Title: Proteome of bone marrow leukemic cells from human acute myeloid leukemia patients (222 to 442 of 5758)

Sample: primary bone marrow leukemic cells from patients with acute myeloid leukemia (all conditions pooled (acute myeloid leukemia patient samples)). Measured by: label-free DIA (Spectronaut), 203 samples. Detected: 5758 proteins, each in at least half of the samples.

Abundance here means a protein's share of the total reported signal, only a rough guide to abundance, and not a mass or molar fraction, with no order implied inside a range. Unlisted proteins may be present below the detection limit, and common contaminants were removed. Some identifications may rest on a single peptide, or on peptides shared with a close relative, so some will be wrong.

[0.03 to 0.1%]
A0A096LPI6
A2M
ACTN1
ACTR3
ANP32B
ANXA5
APRT
ARPC1B
ARPC5
ATP5F1C
ATP5IF1
ATP5PD
ATP5PO
BAX
BPI
CBX3
CCDC90B
CD63
CLTC
COMT
COX7A2
COX7C
COX8A
CSTB
CTSZ
DDOST
DDX17
DDX5
DECR1
DEK
DHX9
ECH1
EEF1G
EFTUD2
ERP29
ETFB
FABP5
FGB
FLNB
FTL
GANAB
GCA
GDI2
GLUD1
GNG5
H1-0
H2AX
HADHA
HADHB
HLA-B
HNRNPA0
HNRNPF
HNRNPH3
HNRNPUL2
HP1BP3
ILF3
LAMP1
LBR
LMAN2
LSM3
M0QYT0 RRM domain-containing protein
MIF
NDUFA4
PA2G4
PABPC1
PARP1
PCBP2
PDIA6
PEBP1
PGAM1
PHB1
PPP1CA
PRDX2
PRKCSH
PSMA3
PSME1
PTBP1
RAB5C
RAB7A
RALY
RBBP4
RNASE2
RPL11
RPL13
RPL14
RPL15
RPL17
RPL18
RPL24
RPL26
RPL3
RPL31
RPL35
RPL36AL
RPL5
RPN1
RPN2
RPS11
RPS13
RPS18
RPS2
RPS23
RPS26
RPS27
RPS6
RPS8
RTN3
SDHA
SERBP1
SH3BGRL
SLC25A3
SLC25A5
SNRPB
SNRPD2
SNRPGP15/SNRPG
SNU13
SOD2
SRSF2
SSR1
STIP1
SYPL1
TOR1AIP1
TPP1
TRIM28
TXNDC5
UBE2I
UQCRC1
WDR1
XRCC5
ZYX

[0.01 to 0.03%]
ACAA2
ACADVL
ACAT1
ACO2
ALOX5AP
ALYREF
ANXA11
APMAP
ASAH1
ATP5MG
BCAP31
CDC42
CLTA
CPSF6
CS
CTSB
CYB5R3
CYRIB
DAD1
DLST
DYNLL1
ECHS1
ELAVL1
EMD
ETFA
FBL
FERMT3
FH
G6PD
GAR1
GOT2
GPI
H1-2
H3BN98 40S ribosomal protein S15a
HDGF
HLA-DRB1
HLA-E
IQGAP1
LASP1
MATR3
MGST2
NASP
ORC3
PDHA1
PDIA4
PHB2
PPA2
PRKDC
PSAP
PSMA1
PSMA5
PSMA7
PSMB1
PTPN6
PYCARD
PYGL
RACK1
RBM8A
RCC2
RHOA
RNH1
RPL10
RPL23
RPL23A
RPL30
RPL35A
RPL38
RPL4
RPS10
RPS16
RPS28
RPS3A
RSL1D1
RTN4
S100P
SCCPDH
SHMT2
SLC4A1
SRSF6
SUB1
SYNCRIP
TOMM20
TRA2B
TUBB2B
U2AF2
UBA1
UQCRC2
VAMP8
VDAC3
YWHAH
YWHAQ